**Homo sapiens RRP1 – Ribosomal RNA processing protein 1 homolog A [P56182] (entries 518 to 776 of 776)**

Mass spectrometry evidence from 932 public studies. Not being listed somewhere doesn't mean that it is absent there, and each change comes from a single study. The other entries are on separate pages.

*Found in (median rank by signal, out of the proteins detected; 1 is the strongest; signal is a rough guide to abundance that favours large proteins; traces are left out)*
- pancreatic neuroendocrine neoplasm: no. 3800 of 7000 (1 study)
- melanoma: no. 4000 of 7400 (2 studies, 2800 to 5100)
- left ventricle: no. 3300 of 5000 (2 studies, 2300 to 4200)
- pelvis: no. 3400 of 5400 (1 study)
- double-positive cells: no. 3600 of 5800 (1 study)
- liver metastasis: no. 4000 of 7000 (1 study)
- neurons: no. 3700 of 5800 (1 study)
- vertebra: no. 3700 of 5700 (1 study)
- DKFZ-BT40 cells: no. 3700 of 5600 (1 study)
- craniopharyngioma: no. 3600 of 5300 (1 study)
- iPSC-derived retinal pigment epithelium: no. 4300 of 7600 (1 study)
- differentiated neural progenitor cells: no. 3900 of 5900 (1 study)
- head and neck squamous cell carcinoma tumor: no. 4800 of 9200 (1 study)
- bone marrow mesenchymal stromal cells: no. 3900 of 5800 (1 study)
- pancreatic tumor: no. 4600 of 8200 (2 studies, 4200 to 5000)
- induced hepatocytes: no. 3900 of 5900 (1 study)
- testis: no. 3900 of 5700 (1 study)
- cultured adipocytes: no. 4000 of 6000 (1 study)
- kidney: no. 4100 of 6400 (1 study)
- organotypic epidermis: no. 4200 of 6700 (1 study)
- exocrine pancreas parenchyma: no. 4000 of 5900 (1 study)
- jejunal enterocytes: no. 4200 of 6200 (1 study)
- telencephalic organoids: no. 4100 of 5900 (1 study)

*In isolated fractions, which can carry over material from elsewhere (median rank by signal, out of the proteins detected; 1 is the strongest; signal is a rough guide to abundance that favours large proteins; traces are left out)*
- HEK293 cells, chromatin: no. 300 of 4500 (1 study)
- RPE1 cells, chromatin: no. 310 of 4600 (1 study)
- HEK293T cells, microsomes: no. 380 of 6400 (1 study)
- HEK293 cells, Sarkosyl-soluble fraction: no. 350 of 3300 (1 study)
- HCT116 cells, nucleoli: no. 190 of 970 (1 study)
- Huh7 cells, nucleus: no. 400 of 4200 (1 study)
- pancreatic cancer cell lines, nucleus: no. 360 of 2800 (1 study)
- K562 cells, lysosomes: no. 450 of 3700 (1 study)
- foreskin fibroblasts, nucleus: no. 560 of 4500 (1 study)
- HL-60 cells, nucleus: no. 370 of 1900 (1 study)
- fibroblasts, nucleus (Homo sapiens with Murine respirovirus): no. 710 of 6600 (1 study)
- U2OS cells, nucleus: no. 500 of 3100 (1 study)
- KBM-7 cells, chromatin: no. 540 of 3200 (1 study)
- fibroblasts, nucleus: no. 780 of 6600 (1 study)
- KU812 cells, RNA-binding proteome: no. 360 of 1400 (1 study)
- U2OS cells, chromatin: no. 670 of 4400 (2 studies, 280 to 1100)
- HCT116 cells, nucleus: no. 540 of 2700 (3 studies, 320 to 740)
- HAP1 cells, nucleus: no. 530 of 2400 (1 study)
- MDA-MB-231 cells, nucleus: no. 780 of 4600 (1 study)
- NCI-H358 tumoroids, extracellular matrix extract: no. 590 of 2500 (1 study)
- H1299 cells, nuclear inclusions: no. 710 of 3300 (1 study)
- SU-DHL-5 cells, chromatin: no. 720 of 3400 (1 study)
- U2OS cells, microtubule-enriched residue: no. 670 of 2800 (1 study)
- Jurkat cells, nucleus: no. 560 of 1900 (1 study)
- HEK293F cells, nucleus: no. 940 of 5100 (1 study)
- MCF-12F cells, mitochondria: no. 610 of 2100 (1 study)
- HEK293 cells, nucleoplasm: no. 780 of 3400 (1 study)
- HEK293T cells, mitochondria: no. 730 of 2700 (1 study)
- K562 cells, lysosomal insoluble fraction: no. 920 of 3600 (1 study)
- engineered vascular tissue, ECM-enriched extract (guanidine): no. 1500 of 7800 (1 study)
- naive pluripotent stem cells, chromatin: no. 1300 of 5600 (1 study)
- NBL-S cells, plasma membrane: no. 1200 of 4800 (1 study)
- metastatic melanoma tissue, extracellular vesicles: no. 1400 of 6000 (1 study)
- iPSC-derived cardiac fibroblast matrix, decellularized extracellular matrix: no. 1500 of 5700 (1 study)
- IMR-90 cells, insoluble fraction: no. 1800 of 7300 (1 study)

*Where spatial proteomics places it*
- nucleus: U2OS cells, NCI-H1568 cells, NCI-H1975 cells, NCI-H2009 cells, NCI-H727 cells, Flp-In 293 cells, SGBS preadipocytes, iNeurons
- nucleolus: HEK293 cells, THP-1 cells, HCT116 cells

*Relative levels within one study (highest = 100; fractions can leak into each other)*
- BT-549 cells 100, HCC1937 cells 81, HCC1187 cells 80, HCC1954 cells 79, down to HCC70 cells 52
- induced pluripotent stem cells 100, embryoid bodies 80, foreskin fibroblasts 50
- UT-7 cells 100, U-937 cells 99, SET-2 cells 98, PLB-985 cells 93, down to MM1 cells 32
- G-361 cells 100, SK-MEL-3 cells 87, RPMI-7951 cells 58, SK-MEL-1 cells 45, down to SH-4 cells 40
- SU.86.86 cells 100, KYSE-270 cells 87, TT cells 29, COR-L24 cells 24
- induced pluripotent stem cells 100, iPSC-derived endothelial cells 34, HUVEC 26
- HCT116 cells 100, HEK293T cells 97, U2OS cells 63, RPE1 cells 47
- HLE cells 100, HLF cells 83, HepG2 cells 80, PH5CH hepatocytes 78, down to SNU-387 cells 27
- MIA PaCa-2 cells 100, HPAC cells 61, AsPC-1 cells 60, SW1990 cells 50, down to Panc 10.05 cells 21
- HLE cells 100, PH5CM-LTb1 cells 85, HLF cells 82, HepG2 cells 80, down to SNU-387 cells 27
- ES-2 cells 100, NIH:OVCAR-3 cells 99, IGROV1 cells 90, JHOC-5 cells 85, down to KURAMOCHI cells 40
- fractions of neural stem cells: nucleus 100, whole 34, cytosol 29
- BT-549 cells 100, MCF10A cells 81, MDA-MB-231 cells 47
- fractions of HEK293T cells: microsomes 100, REEP5-positive ER membrane vesicles 43, whole 36
- fractions of HEK293T cells: microsomes 100, whole 37, SEC61b-positive ER membrane vesicles 24

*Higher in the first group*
- dBET6-resistant vs parental — human A1847 ovarian cancer cells — 1.6x (n=4)
- thalidomide-degrader-resistant vs parental — human A1847 ovarian cancer cells — 1.7x (n=4)
- SARS-CoV-2 infection vs mock — primary human brain astrocytes cultured from healthy cortical tissue — 1.3x (n=3)
- EBV infection (2 days) vs uninfected — primary B cells isolated from human peripheral blood and cultured — 1.8x (n=3)
- EBV infection (4 days) vs uninfected — primary B cells isolated from human peripheral blood and cultured — 1.7x (n=3)
- EBV infection (7 days) vs uninfected — primary B cells isolated from human peripheral blood and cultured — 1.6x (n=3)
- EBV infection (14 days) vs uninfected — primary B cells isolated from human peripheral blood and cultured — 1.5x (n=3)
- EBV infection (28 days) vs uninfected — primary B cells isolated from human peripheral blood and cultured — 1.4x (n=3)
- colorectal cancer tumor vs adjacent normal tissue — colon tissue from colorectal cancer patients — 1.9x (n=45)
- invasive carcinoma vs FOXJ1-negative epithelium — laser-microdissected epithelial cells from human fallopian tube lesions and high-grade serous carcinoma — 1.5x (n=6)
- heat shock vs control — crude chromatin fraction of human HEK293 cells — 1.6x (n=3)
- heat shock followed by recovery vs control — crude chromatin fraction of human HEK293 cells — 1.6x (n=3)
- MG132 vs DMSO in complete medium — human HEK293T cells — 1.6x (n=4)
- MLN4924 vs DMSO in complete medium — human HEK293T cells — 1.7x (n=4)
- narciclasine (24 h) vs DMSO — human HMC3 microglial cells — 1.7x (n=3)
- 25 µM mitragynine (24 h) vs DMSO vehicle — human HT-29 colorectal adenocarcinoma cells — 1.5x (n=5)
- 50 µM mitragynine (24 h) vs DMSO vehicle — human HT-29 colorectal adenocarcinoma cells — 2x (n=5)
- MERS-CoV infection (24 h) vs mock — human Huh7 hepatoma cells — 1.4x (n=3)
- iPSC 201B7 vs parental dermal fibroblasts — human induced pluripotent stem cells 201B7 vs human dermal fibroblasts HDF1388 in culture — 2.6x (n=3)
- lung tumor vs normal tumor-adjacent tissue — lung tissue of non-small cell lung cancer patients — 1.6x (n=25)
- stimulation (anti-CD3/CD28, IL-12, IL-18, 18 h) vs IL-2 only — IL-2 expanded human MAIT cells isolated from blood and cultured — 1.7x (n=4)
- JPH203 vs untreated — human MIA PaCa-2 pancreatic cancer cells — 1.3x (n=3)
- signet ring carcinoma cells vs non-cancerous epithelial cells — laser-microdissected cells from formalin-fixed prostate tissue of a patient with signet ring cell carcinoma — 1.7x (n=3)
- 12 h after enzymatic dissociation vs undissociated monolayer — human induced pluripotent stem cell-derived retinal pigment epithelium monolayers — 1.3x (n=3)
- 48 h after enzymatic dissociation vs undissociated monolayer — human induced pluripotent stem cell-derived retinal pigment epithelium monolayers — 1.4x (n=3)
- chronic vs acute stimulation at day 8 — in vitro stimulated primary human T cells — 2.8x (n=3)
- H2O2 (60 min) vs untreated — chromatin fraction of human U2OS cells — 3x (n=4)
- TBXT-inhibiting DARPin D4 vs control DARPin E3_5, both with non-targeting sgRNA — human UM-Chor1 chordoma cells expressing Cas9 — 1.9x (n=3)
- TBXT-inhibiting DARPin D4 vs control DARPin E3_5, both with IGFBP3 knockout — human UM-Chor1 chordoma cells expressing Cas9 — 1.7x (n=3)

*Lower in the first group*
- PeS-9 (4 µM, 48 h) vs DMSO vehicle — human 22Rv1 prostate cancer cells — 1.6x (n=3)
- 22Rv1 prostate cancer cells vs benign RWPE-1 cells, both in MEM — human 22Rv1 prostate cancer cells vs human RWPE-1 benign prostate epithelial cells — 2.3x (n=3)
- PRDX6 knockdown vs control siRNA, both with 4 Gy ionizing radiation — human A549 lung carcinoma cells — 1.6x (n=3)
- osteogenic induction for 14 days vs growth medium (day 0), mock control cells — human ASC/TERT1 adipose-derived mesenchymal stem cells carrying an empty vector — 1.5x (n=3)
- TWS119 (7 µmol/L) vs DMSO — chronically stimulated human primary CD8+ T cells expanded in culture — 2.6x (n=3)
- day 25 vs day 0 of differentiation — human cerebral organoids derived from stem cells — 1.5x (n=4)
- day 43 vs day 0 of differentiation — human cerebral organoids derived from stem cells — 2.6x (n=4)
- day 70 vs day 0 of differentiation — human cerebral organoids derived from stem cells — 3.3x (n=4)
- day 120 vs day 0 of differentiation — human cerebral organoids derived from stem cells — 3.3x (n=4)
- cortical organoids (IDMA medium) vs undifferentiated iPSCs — 10-week cortical organoids differentiated from human induced pluripotent stem cells vs human induced pluripotent stem cells (UCLiOO017-A-1 line) — 9.1x (n=3)
- cortical organoids (BrainPhys medium) vs undifferentiated iPSCs — 10-week cortical organoids differentiated from human induced pluripotent stem cells vs human induced pluripotent stem cells (UCLiOO017-A-1 line) — 11x (n=3)
- STM METTL3 inhibitor vs DMSO — cultured human cells — 1.4x (n=4)
- 14 days of differentiation (PBS) vs undifferentiated — human neural stem cells differentiated in culture for 14 days vs human neural stem cells in culture — 1.8x (n=3)
- embryoid body differentiation vs undifferentiated stem cells — embryoid bodies differentiated from human H9 embryonic stem cells vs human H9 embryonic stem cells — 1.4x (n=3)
- polychromatophilic stage vs late basophilic stage — FACS-sorted erythroid cells from in vitro differentiation of human CD34+ hematopoietic stem and progenitor cells — 1.5x (n=4)
- CSC-enriched spheroids in serum-free 3D culture vs adherent parental cells in serum-containing medium — human HCT116 colorectal cancer cells — 1.5x (n=3)
- chronic heat stress 39 °C for 4 days vs 37 °C, Hsp90α knockout — human HEK293T cells — 2.2x (n=3)
- chronic heat stress 39 °C for 4 days vs 37 °C, Hsp90β knockout — human HEK293T cells — 1.6x (n=3)
- cysteine-free medium vs complete medium (24 h) — human HEK293T cells — 2.5x (n=4)
- 14 days on 2D polystyrene vs day 0 — CD34-positive hematopoietic stem cells from mobilized peripheral blood of healthy donors, expanded in vitro — 1.7x (n=4)
- 14 days on 3D PDMS scaffolds vs day 0 — CD34-positive hematopoietic stem cells from mobilized peripheral blood of healthy donors, expanded in vitro — 1.8x (n=4)
- sodium butyrate plus IL-5 (5 days) vs undifferentiated — human HL-60 clone 15 cells — 1.6x (n=4)
- SARS-CoV infection (48 h) vs mock — human Huh7 hepatoma cells — 1.4x (n=3)
- day 7 vs day 0 of differentiation — human imBMEP-A immortalized bone marrow erythroid progenitor cells — 1.7x (n=8)
- induced hepatocytes vs iPSCs, both control — induced hepatocytes differentiated from human iPSCs in culture vs human induced pluripotent stem cells — 3.2x (n=5)
- differentiation time point 10 vs time point 1 — human iPSC-derived NGN2-induced glutamatergic neurons — 2.7x (n=2)
- day 1 vs day 0 of neuronal differentiation — H9 human embryonic stem cells differentiating into induced neurons by NGN2 induction — 1.6x (n=2)
- day 2 vs day 0 of neuronal differentiation — H9 human embryonic stem cells differentiating into induced neurons by NGN2 induction — 2.3x (n=2)
- day 4 vs day 0 of neuronal differentiation — H9 human embryonic stem cells differentiating into induced neurons by NGN2 induction — 2.9x (n=2)
- day 6 vs day 0 of neuronal differentiation — H9 human embryonic stem cells differentiating into induced neurons by NGN2 induction — 2.7x (n=2); this study has 3 more such comparisons
- day 7 of neuronal induction vs undifferentiated iPSCs — human iPSC-derived cells carrying doxycycline-inducible NGN2, cultured feeder-free — 2.6x (n=3)
- day 14 of neuronal induction vs undifferentiated iPSCs — human iPSC-derived cells carrying doxycycline-inducible NGN2, cultured feeder-free — 2.5x (n=3)
- day 60 vs day 5 of maturation, wild type — human iPSC-derived cardiomyocytes — 8.1x (n=3)
- iPSC-derived endothelial cells (day 21) vs undifferentiated iPSCs — human iPSC-derived endothelial cells vs human induced pluripotent stem cells — 2.9x (n=3)
- day 17 of differentiation vs day 0 — human induced pluripotent stem cells differentiated into keratinocytes in culture — 3.5x (n=5)
- day 7 of neuronal differentiation vs undifferentiated iPSCs — human KOLF2.1J iPSCs differentiated into neurons in culture — 1.9x (n=5)
- day 10 of neuronal differentiation vs undifferentiated iPSCs — human KOLF2.1J iPSCs differentiated into neurons in culture — 2.3x (n=5)
- day 14 of neuronal differentiation vs undifferentiated iPSCs — human KOLF2.1J iPSCs differentiated into neurons in culture — 2.5x (n=5)
- day 21 of neuronal differentiation vs undifferentiated iPSCs — human KOLF2.1J iPSCs differentiated into neurons in culture — 2.3x (n=5)
- day 28 of neuronal differentiation vs undifferentiated iPSCs — human KOLF2.1J iPSCs differentiated into neurons in culture — 2.2x (n=5)
- day 3 vs day 0 of doxycycline-induced NGN3 differentiation — human NGN3-inducible iPSC-derived neurons (NGN3m line) differentiated in culture — 1.6x (n=3)
- day 21 of differentiation vs day 0 iPSCs — human Ff-I01 iPSCs differentiated into hepatocyte-like cells in 2D culture — 1.7x (n=3)
- apical-out suspension culture vs Matrigel culture, both in differentiation medium for 6 days — human jejunal enteroids derived from adult stem cells — 1.6x (n=4)
- heat shock (0 h recovery) vs mock shock — NP-40-soluble proteins of human K562 cells — 2.1x (n=3)
- heat shock (1 h recovery) vs mock shock — NP-40-soluble proteins of human K562 cells — 2.3x (n=3)
- heat shock (2 h recovery) vs mock shock — NP-40-soluble proteins of human K562 cells — 2.2x (n=3)
- heat shock (3 h recovery) vs mock shock — NP-40-soluble proteins of human K562 cells — 2.1x (n=3)
- ATP6V1E1 knockdown vs non-targeting control — lysosomes isolated by Lyso-IP from human K562 CRISPRi cells (total lysosomal extract) — 1.8x (n=3)
- LNCaP prostate cancer cells vs benign RWPE-1 cells, both in MEM — human LNCaP prostate cancer cells vs human RWPE-1 benign prostate epithelial cells — 1.9x (n=3)
- 10 nM R1881 vs ethanol vehicle — human LNCaP cells grown in charcoal-stripped serum medium — 1.7x (n=3)
- day 15 of differentiation vs day 0, wild type — human LUHMES cells differentiated towards neurons in culture — 4.6x (n=3)
- long-term estrogen-deprived (LTED) cells in their own estrogen-free medium vs parental cells in normal medium — human MCF7 breast cancer cells — 1.8x (n=3)
- long-term estrogen deprivation vs parental regular medium — human MCF7 breast cancer cells — 2x (n=3)
- palbociclib (7 days) vs DMSO, in serum-containing medium — human MDA-MB-231 breast cancer cells — 2x (n=2)
- palbociclib (7 days) vs DMSO, serum-free medium for the last 24 h — human MDA-MB-231 breast cancer cells — 1.6x (n=3)
- actinomycin D (18 h) vs untreated — human MDA-MB-231 breast cancer cells — 1.5x (n=5)
- MDA-MB-231 triple-negative breast cancer cells vs non-tumorigenic MCF-10A cells — human MDA-MB-231 breast cancer cells vs human MCF-10A breast epithelial cells — 1.7x (n=9)
- radioresistant vs parental (radiosensitive) — human MDA-MB-231 triple-negative breast cancer cells — 3.5x (n=3)
- LPS (4 h) vs untreated — human monocyte-derived dendritic cells differentiated in culture from blood monocytes — 2.1x (n=5)
- IGF1 supplementation vs none, day 3 of differentiation — primary human myotubes differentiated in culture from skeletal muscle myoblasts in serum-free medium — 1.6x (n=4)
- IGF1 supplementation vs none, day 5 of differentiation — primary human myotubes differentiated in culture from skeletal muscle myoblasts in serum-free medium — 1.8x (n=4)
- IGF1 supplementation vs none, day 7 of differentiation — primary human myotubes differentiated in culture from skeletal muscle myoblasts in serum-free medium — 2.4x (n=4)
- IGF1 supplementation vs none, day 8 of differentiation — primary human myotubes differentiated in culture from skeletal muscle myoblasts in serum-free medium — 2.4x (n=4); this study has 3 more such comparisons
- ONECUT2 induction with doxycycline vs uninduced — human NCI-H510 small cell lung cancer cells with doxycycline-inducible ONECUT2 — 1.5x (n=4)
- 5 uM brequinar (24 h) vs DMSO — human PaTu-8902 pancreatic cancer cells — 1.3x (n=3)
- 5 uM brequinar (7 days) vs DMSO — human PaTu-8902 pancreatic cancer cells — 2.2x (n=3)
- 5 uM brequinar (24 h) vs DMSO — human PaTu-8988T pancreatic cancer cells — 1.6x (n=3)
- PC3 prostate cancer cells vs benign RWPE-1 cells, both in MEM — human PC3 prostate cancer cells vs human RWPE-1 benign prostate epithelial cells — 1.9x (n=3)
- day 3 vs day 0 of neuronal induction, 2D culture — human ReNcell neural stem cells differentiated into neurons — 1.6x (n=2)
- day 8 vs day 0 of neuronal induction, 2D culture — human ReNcell neural stem cells differentiated into neurons — 2.3x (n=2)
- day 18 vs day 0 of neuronal induction, 2D culture — human ReNcell neural stem cells differentiated into neurons — 1.8x (n=2)
- day 3 vs day 0 of neuronal induction, 3D culture — human ReNcell neural stem cells differentiated into neurons — 1.6x (n=2); this study has 2 more such comparisons
- 6 h recovery vs no recovery after 1.75 mM formaldehyde, wild type — DNA-cross-linked proteins purified (PxP) from human RPE1 cells — 3.5x (n=3)
- 8 days vs 0 min of differentiation — human pluripotent stem cells differentiating into cerebral organoids — 1.4x (n=4)
- oxaliplatin vs untreated, both with OGT knockdown — human SW620 colorectal cancer cells — quantified only in siOGT (n=3)
- 2% DMSO vs N2B27 medium without DMSO — human naive pluripotent stem cells differentiated in 2D culture toward trophectoderm — 1.6x
- DON vs untreated — human U1 promonocytic cells latently infected with HIV-1 — 1.4x (n=3)
- DON plus prostratin vs untreated — human U1 promonocytic cells latently infected with HIV-1 — 1.5x (n=3)
- DON plus prostratin vs untreated — human U937 promonocytic cells — 1.4x (n=3)

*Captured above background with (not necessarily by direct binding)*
- AMANZI G RNA pull-down vs sense control RNA pull-down — RNA pull-downs from nuclear extract of human cultured cells — 2.1x (n=3)
- PHB2-BirA*-Flag pull-down vs BirA*-Flag alone — streptavidin pull-downs from human cultured cells expressing BirA*-Flag fusions — 3.8x (n=3)
- CBX2 pull-down vs parental control — nuclear extract pull-downs from human diffuse midline glioma cells — 5x (n=3)
- BirA*-ARGLU1 pull-down vs BirA* alone, both vehicle-treated — BioID streptavidin pull-downs of BirA*-ARGLU1 from human Flp-In T-REx 293 cells vs streptavidin pull-downs of BirA* control from human Flp-In T-REx 293 cells — quantified only in ARGLU1 vehicle (n=2)
- ADAR1 p110 wild-type bait vs GFP control bait, no interferon — tagged-bait pull-downs from human Flp-In T-REx 293 cells — 30x (n=3)
- ADAR1 p150 wild-type bait vs GFP control bait, no interferon — tagged-bait pull-downs from human Flp-In T-REx 293 cells — 23x (n=2)
- ADAR1 p150 EAA mutant bait vs GFP control bait, no interferon — tagged-bait pull-downs from human Flp-In T-REx 293 cells — 4.2x (n=3)
- ADAR1 p110 wild-type bait vs GFP control bait, interferon treated — tagged-bait pull-downs from human Flp-In T-REx 293 cells — 29x (n=3)
- ADAR1 p150 wild-type bait vs GFP control bait, interferon treated — tagged-bait pull-downs from human Flp-In T-REx 293 cells — 18x (n=3)
- GRA35-HA pull-down vs untagged control pull-down — anti-HA pull-downs from human foreskin fibroblasts infected with Toxoplasma gondii — 4x (n=4)
- DDX5 IP vs IgG IP, SINV-infected — anti-DDX5 immunoprecipitates from human HCT116 cells — quantified only in SINV DDX5 (n=3)
- anti-IGF2BP3 pull-down with RNase wash vs control IgG, DMSO vehicle — anti-IGF2BP3 or control IgG immunoprecipitates from human HCT116 cells — quantified only in IGF2BP3 DMSO RNase (n=3)
- TSR1-GFP pull-down vs untagged control — anti-GFP pull-downs from human HCT116 cells — 2.7x (n=3)
- wild-type Sec61b pull-down vs control pull-down — Sec61b pull-downs from human HEK293 cells — 18x (n=2)
- wild-type Sec61b pull-down with ER stress-inducing drug vs control pull-down — Sec61b pull-downs from human HEK293 cells — 22x (n=2)
- wild-type FUBI-eS30-StHA pull-down vs HASt-GFP pull-down — StrepTactin pull-downs from human HEK293 Flp-In T-REx cells — quantified only in FUBI-eS30 WT (n=3)
- G73,74A FUBI-eS30-StHA pull-down vs HASt-GFP pull-down — StrepTactin pull-downs from human HEK293 Flp-In T-REx cells — quantified only in G73,74A mutant (n=3)
- G74V FUBI-eS30-StHA pull-down vs HASt-GFP pull-down — StrepTactin pull-downs from human HEK293 Flp-In T-REx cells — quantified only in G74V mutant (n=3)
- RIPK2-miniTurbo pull-down vs GFP-miniTurbo, both DMSO — streptavidin pull-downs of miniTurbo proximity labelling in human Flp-In T-REx 293 cells — 2.3x (n=3)
- AMP-Rlig1 pull-down vs bead control, unstressed cells — pull-downs with recombinant AMP-Rlig1 from lysates of human HEK293 Rlig1-knockout cells vs pull-downs with beads alone from lysates of human HEK293 Rlig1-knockout cells — quantified only in AMP-Rlig1 (n=3)
- K57A-Rlig1 pull-down vs bead control, unstressed cells — pull-downs with recombinant K57A-Rlig1 from lysates of human HEK293 Rlig1-knockout cells vs pull-downs with beads alone from lysates of human HEK293 Rlig1-knockout cells — quantified only in K57A-Rlig1 (n=3)
- anti-CCT3 IP vs mock IgG IP, nuclear fraction — pull-downs from the nuclear fraction of DSP-crosslinked human HEK293-F cells — quantified only in nucleus CCT3 (n=4)
- BmTyr with Cu labeling vs untransfected — human HEK293T cells, nucleus proximity-labeling samples — quantified only in BmTyr Cu (n=3)
- 3xFLAG-DIDO1 pull-down vs empty vector — anti-FLAG pull-downs from human HEK293T cells transiently transfected with 3xFLAG constructs — 2.8x (n=3)
- 3xFLAG-DIDO2 pull-down vs empty vector — anti-FLAG pull-downs from human HEK293T cells transiently transfected with 3xFLAG constructs — 2x (n=3)
- 3xFLAG-DIDO3 ΔSPOC pull-down vs empty vector — anti-FLAG pull-downs from human HEK293T cells transiently transfected with 3xFLAG constructs — 2.1x (n=3)
- Af1521 beads vs empty beads, with wild-type PARP14 expressed — Af1521 macrodomain pull-downs from human HEK293T cells expressing YFP-PARP14 vs empty control-bead pull-downs from human HEK293T cells expressing YFP-PARP14 — 2.8x (n=5, technical repeats)
- FLAG-SpCas9 wild type pull-down vs FLAG empty vector — anti-FLAG pull-downs from human HEK293T cells — 2.3x (n=3)
- FLAG-SpCas9 EAAE mutant pull-down vs FLAG empty vector — anti-FLAG pull-downs from human HEK293T cells — 2.2x (n=2)
- K1 anti-dsRNA antibody pull-down vs control, after RNase T1 treatment — anti-dsRNA antibody pull-downs from RNase T1-treated human HEK293T cell lysate — quantified only in K1 antibody (n=4)
- BLK-miniTurbo pull-down vs GFP-miniTurbo, both DMSO — streptavidin pull-downs of miniTurbo proximity labelling in human KBM7 cells — 3.1x (n=3)
- NDP52 IP vs control IP, both irradiated — human Group 3 medulloblastoma cells — 2.9x (n=3)
- anti-USP15 IP vs IgG IP, both after mitomycin C — immunoprecipitates from human MV4-11 acute myeloid leukemia cells — 2.3x (n=3)
- YFP-PML pull-down vs wild-type control pull-down, both untreated — anti-GFP nanobody pull-downs from nuclear extracts of human U2OS cells — 2.9x (n=4)
- YFP-PML pull-down vs wild-type control pull-down, both treated with 1 uM arsenic for 2 h — anti-GFP nanobody pull-downs from nuclear extracts of human U2OS cells — 3.1x (n=4)

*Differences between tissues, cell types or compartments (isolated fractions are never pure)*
- blood outgrowth endothelial cells vs umbilical vein endothelial cells, both untreated — Homo sapiens — 1.8x lower (n=3)
- immune-enriched vs tumor-enriched cellular neighborhood — archival FFPE triple-negative breast cancer tissue, laser-microdissected cellular neighborhoods — 2.6x lower (n=4)
- nucleus vs cytosol, resting cells — Homo sapiens CD4+ T cells — 5.1x higher (n=3)
- nucleus vs cytoplasm in mock-infected cells — Homo sapiens cultured cells — 130x higher (n=4)
- FOXJ1-positive vs FOXJ1-negative epithelium — laser-microdissected epithelial cells from human fallopian tube lesions and high-grade serous carcinoma — 1.8x lower (n=25)
- fibroblasts vs iPSCs — Homo sapiens — 1.9x lower (n=3)
- foreskin fibroblasts vs H9 embryonic stem cells — Homo sapiens — 1.6x lower (n=3)
- foreskin fibroblasts vs HS980 embryonic stem cells — Homo sapiens — 1.6x lower (n=3)
- nuclear vs cytoplasmic fraction, mock-infected — Homo sapiens foreskin fibroblasts — quantified only in Nucleus mock (n=3)
- nuclear fraction vs cytoplasmic fraction — Homo sapiens HEK293F cells — 12x higher (n=4)
- microsomes vs cell lysate — human HEK293T cells expressing cleavable epitope-tagged REEP5 — 2.5x higher (n=3)
- microsomes vs cell lysate — human HEK293T cells expressing cleavable epitope-tagged SEC61b — 2.5x higher (n=3)
- HUVECs vs iPSCs — Homo sapiens — 3.3x lower (n=3)
- 30,000 g pellet vs 10,000 g pellet — extracellular vesicles from conditioned medium of human Jurkat cells — 2.2x lower (n=3)
- 100,000 g pellet vs 10,000 g pellet — extracellular vesicles from conditioned medium of human Jurkat cells — 2.3x lower (n=3)
- KURAMOCHI vs OVSAHO cells — Homo sapiens — 1.9x lower (n=6)
- KURAMOCHI vs NIHOVCAR3 cells — Homo sapiens — 2.5x lower (n=6)
- CD44-negative GLAST-negative oligodendrocyte-like cells vs CD44-positive GLAST-positive astrocyte-like cells — sorted cells of the IDH1-mutant astrocytoma-derived line LGG275 after growth factor withdrawal — 1.7x higher (n=3)
- nucleus vs whole cell input — human neural stem cells — 2.8x higher (n=4)
- nucleus vs cytosol — human neural stem cells — 3.5x higher (n=4)
- hSYN1::dTomato+ neurons vs SOX2::EGFP+ progenitors at day 40 — Homo sapiens — 1.5x lower (n=3)
- hSYN1::dTomato+ neurons vs SOX2::EGFP+ progenitors at day 60 — Homo sapiens — 1.4x lower (n=3)

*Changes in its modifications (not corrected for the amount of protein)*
- K205 ubiquitylation (diGly) (P56182): FT385 (USP30 inhibitor) vs no inhibitor, both with antimycin A/oligomycin A — human SH-SY5Y neuroblastoma cells — 3.7x lower (n=2)
- K267 acetylation (P56182): HDAC3 knockout with catalytically inactive HDAC3 vs wild type — human HAP1 cells — 1.6x higher (n=3)
- K326 acetylation (P56182): MS-275 (3 µM, 24 h) vs untreated — human HAP1 cells — 1.4x higher (n=3)
- K347 acetylation (P56182): HDAC3 knockout with catalytically inactive HDAC3 vs wild type — human HAP1 cells — 1.5x higher (n=3)
- S291 phosphorylation (P56182): copanlisib plus subasumstat (24 h) vs vehicle control (24 h) — human pancreatic ductal adenocarcinoma cells — 1.5x higher (n=3)
- S383 phosphorylation (P56182): HBSS starvation (1 h) vs fed DMEM — human A549 cells — 1.5x lower (n=6)
- S383 phosphorylation (P56182): MRTX1257 (24 h) vs DMSO — human NCI-H358 lung cancer cells — 1.7x lower (n=4)
- S383 phosphorylation (P56182): 10% serum (10 min) vs untreated — human HepG2 cells — 4.5x lower (n=4)
- S383 phosphorylation (P56182): cisplatin for 24 h vs untreated, V5-CT45 cells — human OVCAR5 ovarian cancer cells — 2.5x lower (n=4)
- S383 phosphorylation (P56182): vvDD-IL2 vaccinia virus infection vs mock — human PANC-1 pancreatic carcinoma cells — 2.2x lower (n=4)
- S383 phosphorylation (P56182): copanlisib (24 h) vs vehicle control (24 h) — human pancreatic ductal adenocarcinoma cells — 2.2x lower (n=3)
- S383 phosphorylation (P56182): copanlisib plus subasumstat (24 h) vs vehicle control (24 h) — human pancreatic ductal adenocarcinoma cells — 1.6x lower (n=3)
- S383 phosphorylation (P56182): LB-100 (4 µM, 12 h) vs untreated — human SW-480 colorectal adenocarcinoma cells — 1.9x higher (n=4)
- T412 phosphorylation (P56182): 30 min anti-IgM stimulation vs unstimulated, both with DMSO solvent — human BL-2 Burkitt lymphoma cells — 2.7x lower (n=2)
- T412 phosphorylation (P56182): MRTX1257 (24 h) vs DMSO — human MIA PaCa-2 pancreatic cancer cells — 2.1x lower (n=4)
- T412 phosphorylation (P56182): copanlisib plus subasumstat (24 h) vs vehicle control (24 h) — human pancreatic ductal adenocarcinoma cells — 2.9x lower (n=3)
- T412 phosphorylation (P56182): 4 days vs 0 min of differentiation — human pluripotent stem cells differentiating into cerebral organoids — 1.9x lower (n=4)
- T412 phosphorylation (P56182): 8 days vs 0 min of differentiation — human pluripotent stem cells differentiating into cerebral organoids — 2.1x lower (n=4)
- T412 phosphorylation (P56182): LB-100 (4 µM, 12 h) vs untreated — human SW-480 colorectal adenocarcinoma cells — 3.2x higher (n=4)